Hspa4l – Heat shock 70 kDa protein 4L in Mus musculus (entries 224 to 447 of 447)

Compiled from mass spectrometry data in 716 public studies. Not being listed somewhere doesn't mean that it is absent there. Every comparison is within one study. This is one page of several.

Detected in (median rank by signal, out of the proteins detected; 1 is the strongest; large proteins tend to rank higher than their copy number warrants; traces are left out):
aorta: #1800 of 4000 (4 studies, 1000 to 2800)
spleen T cells: #1700 of 3300 (1 study)
gonadal adipose tissue: #2300 of 6400 (1 study)
γδT17 cells: #2300 of 6100 (1 study)
saliva: #1500 of 2700 (1 study)
head: #2200 of 5800 (1 study)
skin: #1500 of 2600 (3 studies, 1000 to 2100)
Y1 cells: #1700 of 3400 (1 study)
cerebrospinal fluid: #1600 of 2800 (1 study)
colon: #1900 of 3900 (9 studies, middle half 1600 to 1900)
B cells: #2400 of 6800 (2 studies, 2000 to 2900)
preosteoclasts: #2200 of 5600 (1 study)
subcutaneous white adipose tissue: #2400 of 6100 (3 studies, 1200 to 2500)
bone marrow: #2000 of 4400 (4 studies, 1100 to 2700)
cecal submucosal edema: #1400 of 2100 (1 study)
inhibitory forebrain neurons: #1900 of 3800 (1 study)
CT26 cells: #1400 of 2100 (1 study)
hepatocytes: #2200 of 5300 (4 studies, 1000 to 4000)
primary hepatocytes: #2200 of 4900 (2 studies)
bone marrow-derived dendritic cells: #1600 of 2600 (1 study)
Hoxb8-derived neutrophils: #2000 of 3900 (1 study)
small cell lung cancer cells: #2400 of 5700 (1 study)
Hoxb8 progenitor cells: #2200 of 4800 (1 study)
kidney tubules: #2500 of 6100 (2 studies, 2400 to 2700)
blastocyst: #2200 of 4400 (3 studies, 1500 to 2800)
femur: #2700 of 6200 (1 study)
blood myeloid cells: #2600 of 6000 (1 study)
neural stem cells: #2100 of 3700 (4 studies, 580 to 3300)
skin fibroblasts: #2500 of 5400 (1 study)
splenic red pulp macrophages: #2800 of 6400 (1 study)
MutuDC cells: #2800 of 6400 (1 study)
forearm bone: #2800 of 6400 (1 study)
liver sinusoidal endothelial cells: #2800 of 6500 (1 study)
osteoclasts: #2100 of 3400 (1 study)
pelvis: #2800 of 6100 (1 study)
spleen B cells: #2800 of 5900 (2 studies, 2300 to 3200)
BMA3.1A7 cells: #2700 of 5500 (1 study)
pericytes: #2600 of 5000 (1 study)
granulosa cells: #2100 of 3200 (1 study)
hematopoietic progenitor cells: #3000 of 6600 (1 study)
glomerulus: #2600 of 5100 (4 studies, 2500 to 2700)
bone marrow pro/pre-B cells: #2400 of 4200 (1 study)
bone marrow monocytes: #2400 of 4100 (1 study)
muscle-tendon junction: #2200 of 3400 (1 study)
skeletal muscle: #2300 of 3700 (8 studies, middle half 1900 to 2900)
AML cells: #2800 of 5600 (1 study)
cultured microglia: #3100 of 7000 (1 study)
tendon: #2300 of 3600 (1 study)
soleus muscle: #2700 of 4900 (4 studies, 2300 to 3500)
back skin: #2300 of 3600 (1 study)
Paneth cells: #2700 of 4600 (1 study)
microglia: #3100 of 6000 (9 studies, middle half 2500 to 3600)
IMG microglial cells: #3500 of 7700 (2 studies, 2400 to 4700)
calvarial osteoblasts: #2900 of 4800 (1 study)
glomerular endothelial cells: #2700 of 4000 (1 study)
cortical GFP-negative cells: #2900 of 4700 (1 study)
Paneth cells (Mus musculus with Salmonella enterica): #2900 of 4600 (1 study)
calvaria: #3000 of 4600 (1 study)
pancreas: #3800 of 7400 (2 studies, 3200 to 4400)
liver endothelial cells: #2800 of 4100 (1 study)
immortalized bone marrow-derived macrophages: #3200 of 5100 (3 studies, 2000 to 3500)
gastruloids: #3000 of 4400 (1 study)
embryonic stem cells: #3400 of 5700 (5 studies, 950 to 4400)
gonadal white adipocytes: #3900 of 7600 (1 study)
gastric epithelial cells: #3000 of 4400 (1 study)
posterior presomitic mesoderm: #4000 of 7400 (1 study)
mammary xenograft tumor (Homo sapiens with Mus musculus): #4200 of 8300 (1 study)
bone marrow inflammatory monocytes: #4000 of 6700 (1 study)
anterior presomitic mesoderm: #4200 of 7500 (1 study)
J774A.1 cells: #4000 of 5900 (1 study)
somites: #4500 of 7500 (1 study)

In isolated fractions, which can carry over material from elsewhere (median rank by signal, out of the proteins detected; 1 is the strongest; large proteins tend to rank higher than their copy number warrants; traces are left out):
testis, 80S ribosomes: #13 of 1400 (1 study)
spinal cord, insoluble fraction: #100 of 3800 (1 study)
brain, synaptoneurosomes: #110 of 4300 (1 study)
retina photoreceptor segments, photoreceptor segments: #110 of 3000 (1 study)
retina outer nuclear layer, outer nuclear layer: #120 of 3200 (1 study)
pancreas, extracellular matrix-enriched fraction: #130 of 1200 (1 study)
cerebral cortex, cytosol: #400 of 8200 (1 study)
hippocampus, cytosol: #400 of 7800 (1 study)
astrocytes, culture medium: #280 of 3400 (1 study)
cerebral cortex, synaptoneurosomes: #370 of 5500 (2 studies, 280 to 450)
liver, post-nuclear supernatant: #310 of 3800 (1 study)
striatum synaptosomes, synaptosomes: #260 of 2500 (1 study)
cerebral cortex, synaptic fraction: #220 of 1700 (1 study)
hippocampus, FACS-sorted mossy fiber synaptosomes: #280 of 2400 (1 study)
hippocampus, synaptosomes: #390 of 4800 (5 studies, 170 to 800)
heart left ventricle, soluble fraction: #350 of 3800 (1 study)
cerebral cortex, synaptosomes: #460 of 6400 (2 studies, 220 to 710)
striatum, synaptosomes: #530 of 7800 (1 study)
brain, membranes: #370 of 3700 (4 studies, 250 to 620)
retina, membranes: #420 of 4200 (1 study)
E0771 LM2 cells, plasma membrane: #390 of 3300 (1 study)
C2C12 cells, cytoplasm: #560 of 6900 (1 study)
brain, synaptosomes: #290 of 1800 (1 study)
hippocampus, soluble fraction: #270 of 1500 (1 study)
brain, extracellular vesicles: #280 of 1500 (2 studies, 150 to 400)
brain and spinal cord, myelin: #490 of 4400 (1 study)
brain, synaptic vesicles: #430 of 3100 (1 study)
brain, mitochondria: #410 of 2700 (2 studies)
synaptosomes: #380 of 2300 (2 studies, 360 to 410)
brain, nucleus: #470 of 3100 (1 study)
primary myoblasts, cytoplasm: #530 of 3800 (1 study)
iKras PDAC cells, OOPS organic phase: #460 of 2600 (1 study)
inferior colliculus, synaptosome-enriched P2 fraction: #640 of 4700 (1 study)
lung, extracellular vesicles: #610 of 3600 (1 study)
cortical neurons, membranes: #460 of 1900 (1 study)
heart, membranes: #750 of 4900 (1 study)
pachytene/diplotene/diakinesis spermatocytes, chromatin: #490 of 2000 (1 study)
cerebellum, synaptic membranes: #630 of 3000 (1 study)
frontal cortex, synaptosomes: #700 of 2800 (1 study)
cortical neuron neurites, neurites: #900 of 4500 (1 study)
SCLC cells, extracellular vesicles: #680 of 2300 (1 study)
hippocampus, P2 membrane fraction: #780 of 2900 (1 study)
liver, cytoplasm: #1200 of 6600 (1 study)
bone marrow neutrophils, neutrophil extracellular traps: #1100 of 4600 (1 study)
C2C12 cells, nucleus: #1300 of 5800 (1 study)
bone marrow, cytoplasm: #1500 of 7300 (1 study)
cortical neuron soma, soma: #1400 of 5800 (1 study)
bone marrow neutrophils, neutrophil extracellular traps (Mus musculus with SFTS virus): #1200 of 4200 (1 study)
brown adipose tissue, mitochondria: #1300 of 4300 (1 study)
brain microvessels, microvascular fragments: #1900 of 9100 (1 study)
lung, nuclear extract: #1900 of 7400 (1 study)

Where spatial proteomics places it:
cytoplasm: liver

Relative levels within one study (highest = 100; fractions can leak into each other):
4-cell embryo 100, 8-cell embryo 99, 2-cell embryo 96, 1-cell embryo 86, down to blastocyst 6
podocytes 100, glomerular endothelial cells 46, mesangial cells 37
brain 100, kidney 23, liver 22
thymus 100, lung 31, spleen 20, kidney 9
4-cell embryo 100, late 2-cell embryo 100, late 1-cell embryo 95, MII oocytes 90, down to blastocyst 32
cultured microglia 100, microglia 52, BV-2 cells 11
brain 100, kidney 25, liver 22
brain 100, heart 29, lung 20, large intestine 19, down to skeletal muscle 8
dorsal spinal cord 100, sciatic nerve 57, dorsal root ganglion 42, paw skin 22
fractions of neural stem cells: cytosol 100, whole 48, nucleus 17
cone photoreceptors 100, rod photoreceptors 95, retina 31
fractions of 4T1 cells: small extracellular vesicles 100, blebbisomes 99, large extracellular vesicles 73, motile vesicles 69, down to 2800 g pellet 49

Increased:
quizartinib (24 h) vs untreated, in mouse Ba/F3 cells expressing FLT3-ITD with the insertion in the tyrosine kinase domain: 1.6x (n=4)
4 weeks vs 1 week of age, in brain of C57BL/6J mice: 3.4x (n=9)
Acly shRNA knockdown vs control, in mouse C3H10T1/2 cells: 1.5x (n=3)
Beng50 vs untreated, wild-type cells, in cultured mouse cells with wild-type ZNG1: 2x (n=4)
72 h of epiblast-like cell induction vs untreated, in mouse embryonic stem cells (E14TG2a) differentiated towards epiblast-like cells: 2.5x (n=4)
Elp3 knockout vs control, both with 50 nM rapamycin, in mouse EPP2 pancreatic cancer cells with doxycycline-induced Cas9: 1.5x (n=5)
4 weeks vs 1 week of age, in kidney of C57BL/6J mice: 2.3x (n=10)
4 weeks vs 1 week of age, in liver of C57BL/6J mice: 1.5x (n=10)
450 mOsm/l medium vs 350 mOsm/l control, both at 37 °C, in quiescent primary lung fibroblasts from mice, grown to confluence in culture: 3x (n=2)
IL-4 vs untreated, in cultured primary mouse mast cells: 1.8x (n=4)
IgE and IL-4 vs untreated, in cultured primary mouse mast cells: 1.7x (n=4)
IL-4 and IL-33 vs untreated, in cultured primary mouse mast cells: 1.6x (n=4)
IgE, IL-4 and IL-33 vs untreated, in cultured primary mouse mast cells: 1.5x (n=4)
osmotic stress (sucrose 450 mosm/L, 24 h) vs control medium, both mock transfected, in mouse embryonic fibroblast (MEF) cells: 2.5x (n=5)
osmotic stress (sucrose 450 mosm/L, 24 h) vs control medium, both Bpgm knockdown, in mouse embryonic fibroblast (MEF) cells: 3.2x (n=5)
Ndufs4 knockout vs non-targeting control, in allograft tumors of mouse melanoma cells grown in C57BL/6 mice: 1.4x (n=4)
tirapazamine-resistant subline (kept in 5 µM tirapazamine) vs parental line, in mouse MH22a hepatoma cells: 1.6x (n=3)
Erk1 R84H vs wild-type Erk1, day 1, in NIH3T3 mouse fibroblast stable clones expressing human Erk1: 1.7x (n=3)
Erk1 R84S vs wild-type Erk1, day 3, in NIH3T3 mouse fibroblast stable clones expressing human Erk1: 1.8x (n=3)
Erk1 R84H vs wild-type Erk1, day 3, in NIH3T3 mouse fibroblast stable clones expressing human Erk1: 2.1x (n=3)
cerulein-induced acute pancreatitis vs sham, in pancreas of mice: 1.8x (n=6)
24 h 2D culture of primary hepatocytes vs whole liver, in primary hepatocytes isolated from liver of adult male C57BL/6NTac mice and 2D-cultured vs liver of adult male C57BL/6NTac mice: 2.1x (n=8)
voluntary wheel running vs sedentary, female mice at ZT16, in quadriceps muscle of young mice: 1.6x (n=3)
IFN-γ and LPS (24 h) vs untreated, in mouse RAW264.7 macrophage cell line: 2.7x (n=3, technical repeats)
Psmb7 knockout vs ROSA control knockout, untreated, in RAW264.7-Dox-Cas9 mouse macrophage cells with Cas9 induced by doxycycline: 1.5x (n=3)
LPS vs untreated, in ROSA control knockout cells, in RAW264.7-Dox-Cas9 mouse macrophage cells with Cas9 induced by doxycycline: 1.6x (n=3)
p300/CBP double knockout (day 5) vs wild type, in tibialis anterior skeletal muscle of adult mice: 1.4x (n=3)

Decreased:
trametinib plus nintedanib (7 days) vs untreated, in secreted proteins in concentrated culture supernatant of mouse 9091 pancreatic cancer cells: 1.7x (n=3)
LPS + IL-4 stimulation vs naive, in primary B cells from mouse lymph nodes, activated in culture: 4.2x (n=3)
anti-CD40 + IL-4 (40 h) vs naive, in B cells purified from lymph nodes of adult C57BL/6 mice: 2x (n=3)
blastocyst vs full-grown oocyte, in blastocysts from C57BL/6J female x PWK/PhJ male mice, cultured in vitro from 8-cell embryos vs full-grown oocytes of C57BL/6J female mice: 32x (n=2)
leukemia with heterozygous mutant IL7R vs control pro/pre-B cells, in sorted CD45-intermediate B220-intermediate IgM-negative pro- and pre-B cell precursors from bone marrow of mice: 2.6x (n=3)
leukemia with homozygous mutant IL7R vs control pro/pre-B cells, in sorted CD45-intermediate B220-intermediate IgM-negative pro- and pre-B cell precursors from bone marrow of mice: 2.2x (n=3)
high-fat diet vs normal chow diet, in interscapular brown adipose tissue of mice: 1.3x (n=4)
Zbed6 knockout vs wild type, in C2C12 mouse myoblast cells: 1.7x
wild-type C. rodentium-attached cells (6 dpi) vs uninfected, in EpCAM+ colonic epithelial cells sorted from distal colon of C57BL/6 mice: 2.1x (n=3)
CRM12 C. rodentium-attached cells (6 dpi) vs uninfected, in EpCAM+ colonic epithelial cells sorted from distal colon of C57BL/6 mice: 2.3x (n=3)
C. rodentium-attached vs non-attached cells, wild-type infection at 6 dpi, in EpCAM+ colonic epithelial cells sorted from distal colon of C57BL/6 mice: 1.6x (n=3)
C. rodentium-attached vs non-attached cells, CRM12 infection at 6 dpi, in EpCAM+ colonic epithelial cells sorted from distal colon of C57BL/6 mice: 1.7x (n=3)
50 nM rapamycin (40 h) vs DMSO in control cells, in mouse EPP2 pancreatic cancer cells with doxycycline-induced Cas9: 1.6x (n=5)
LPS (6 h) vs untreated, in MARCKS knockout cells, in immortalized mouse macrophages with CRISPR MARCKS knockout: 11x (n=3)
differentiated enterocyte-like state (Wnt inhibition with IWP-2) vs crypt-like state (Wnt stimulation with CHIR99021), in mini-gut organoids grown from mouse Lgr5+ intestinal stem cells in Matrigel: 1.9x (n=3)
differentiated (Wnt inhibition, IWP-2) vs crypt-like (Wnt stimulation, CHIR99021), in mini-gut organoids grown in Matrigel from mouse Lgr5+ intestinal stem cells: 1.9x (n=3)
unilateral ureteral obstruction vs sham operation, in kidney of adult mice: 1.7x (n=5)
Slc33a1 knockout with empty vector vs Slc33a1 cDNA add-back, in Slc33a1 knockout KPK mouse lung cancer cells: 1.3x (n=3)
AML1-ETO-driven vs MLL-AF9-driven leukemia, in leukemia stem cell-enriched GFP+Kit+ bone marrow cells from mice transplanted with LSK cells transduced with an oncogene: 2.2x (n=4)
32 °C vs 37 °C, both in 350 mOsm/l medium, in quiescent primary lung fibroblasts from mice, grown to confluence in culture: 1.6x (n=2)
4F mini-oocytes (day 21) vs in vivo fully grown oocytes, in oocyte-like cells (mini-oocytes) induced in culture from mouse embryonic stem cells vs fully grown oocytes collected from ovaries of mice: 1.9x (n=3)
8F mini-oocytes (day 21) vs in vivo fully grown oocytes, in oocyte-like cells (mini-oocytes) induced in culture from mouse embryonic stem cells vs fully grown oocytes collected from ovaries of mice: 2x (n=3)
valinomycin with oleic acid vs valinomycin alone, in mouse NIH-3T3 fibroblasts: 1.6x (n=3)
rd10 retinal degeneration vs wild type, in retinas of young adult C57BL/6J mice raised in the dark until P28 then in cyclic light: 1.7x (n=6)
human aromatase overexpression (AROM+) vs wild type, in testis of 11-month-old male mice: 2.2x (n=3)
Mov10l1 conditional knockout vs littermate control, in testes of adult mice: 2.1x (n=5)
NHWD870 (4 mg/kg, 3 weeks) vs untreated, in testis of six-week-old male C57 mice: 1.4x (n=3)

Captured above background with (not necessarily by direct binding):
FLAG-C18ORF25 pull-down vs FLAG-GFP alone, basal state, in anti-FLAG pull-downs from mouse C2C12 myotubes expressing FLAG-C18ORF25 vs anti-FLAG pull-downs from mouse C2C12 myotubes expressing FLAG-GFP: 2.2x (n=4)
FAM134B1/FAM134B2 complex pull-down vs uninduced control, in BiCAP GFP-trap pull-downs of FAM134B1-Venus fragment complexes from C2C12 myotubes: 2.9x (n=4)
wild-type bait pull-down vs control pull-down, in affinity pull-downs from cultured mouse cells: 13x (n=3)
cilia-targeted BioID2 vs BioID2 alone, both wild type, in streptavidin pull-downs from biotin-labelled mouse IMCD3 cells: 2.2x (n=6, technical repeats)
HA-FLAG-CCNF pull-down vs HA-FLAG-TBC1D7 pull-down, in anti-HA pull-downs from mouse N2a cells stably expressing HA-FLAG-tagged proteins: 3.1x (n=3)

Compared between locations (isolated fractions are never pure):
isolated brain endothelial cells vs full brain tissue, in Mus musculus: 4.3x lower (n=4)
cerebellum vs hippocampus, males, in Mus musculus synaptic membranes: 2x higher (n=4)
dorsal spinal cord vs dorsal root ganglia, in Mus musculus: 2.3x higher (n=6)
BFP-positive vs reporter-negative cells, in FACS-sorted cells from mouse embryonic stem cell-derived gastruloids: 2.4x lower (n=3)
GFP-positive vs reporter-negative cells, in FACS-sorted cells from mouse embryonic stem cell-derived gastruloids: 1.9x lower (n=3)
kidney vs brain, in Mus musculus: 4.5x lower (n=2)
kidney vs brain, in Mus musculus: 4.1x lower (n=2)
liver vs kidney, in Mus musculus: 1.5x higher (n=4)
liver vs brain, in Mus musculus: 4.6x lower (n=2)
lung vs liver, ZT7, in Mus musculus nuclear extract: 4.6x higher (n=3)
nucleus vs whole cell input, in mouse neural stem cells: 2.8x lower (n=4)
nucleus vs cytosol, in mouse neural stem cells: 5.6x lower (n=4)
sorted mast cells vs total peritoneal exudate cells, in Mus musculus: 2.6x higher (n=6)
pDC vs cDC1, in Mus musculus: 2.9x higher (n=4)
podocytes vs endothelial cells, in Mus musculus: 2.2x higher (n=5)
thymus vs spleen, in Mus musculus: 4.3x higher (n=3)

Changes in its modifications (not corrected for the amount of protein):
S409 phosphorylation (P48722): 450 mOsm/l medium vs 350 mOsm/l control, both at 37 °C, in quiescent primary lung fibroblasts from mice, grown to confluence in culture: 1.5x higher (n=2)
S579 phosphorylation (P48722): pilocarpine-induced status epilepticus vs mock treatment, both 4 h after, diazepam given to both, in hippocampus of adult male C57BL/6N mice: 1.6x higher (n=4)
S579 phosphorylation (P48722): 450 mOsm/l medium vs 350 mOsm/l control, both at 37 °C, in quiescent primary lung fibroblasts from mice, grown to confluence in culture: 3.1x higher (n=2)
S579 phosphorylation (P48722): 32 °C vs 37 °C, both in 350 mOsm/l medium, in quiescent primary lung fibroblasts from mice, grown to confluence in culture: 1.4x lower (n=2)
S74 phosphorylation (P48722): 450 mOsm/l medium vs 350 mOsm/l control, both at 37 °C, in quiescent primary lung fibroblasts from mice, grown to confluence in culture: 2.3x higher (n=2)
S832 phosphorylation (P48722): pilocarpine-induced status epilepticus vs mock treatment, both 4 h after, diazepam given to both, in hippocampus of adult male C57BL/6N mice: 1.4x higher (n=4)
S832 phosphorylation (P48722): pilocarpine-induced status epilepticus vs mock treatment, both 24 h after, diazepam given to both, in hippocampus of adult male C57BL/6N mice: 1.3x higher (n=4)
T545 phosphorylation (P48722): 450 mOsm/l medium vs 350 mOsm/l control, both at 37 °C, in quiescent primary lung fibroblasts from mice, grown to confluence in culture: 2.2x higher (n=2)
T545 phosphorylation (P48722): 32 °C vs 37 °C, both in 350 mOsm/l medium, in quiescent primary lung fibroblasts from mice, grown to confluence in culture: 1.6x lower (n=2)
T571 phosphorylation (P48722): TrkC D240A;D242A knock-in vs wild type, in cortex of 4-6 week-old mice: 1.6x higher (n=4)
T571 phosphorylation (P48722): TrkC D240A;D242A knock-in vs wild type, in hippocampus of 4-week-old mice: 1.4x higher (n=4)
T593 phosphorylation (P48722): pilocarpine-induced status epilepticus vs mock treatment, both 4 h after, diazepam given to both, in hippocampus of adult male C57BL/6N mice: 1.8x higher (n=4)
Y639 phosphotyrosine (P48722): Fgfr2 lacking exon 18 vs full-length Fgfr2, in mouse NMuMG mammary epithelial cells stably expressing the indicated construct: 1.5x lower (n=3)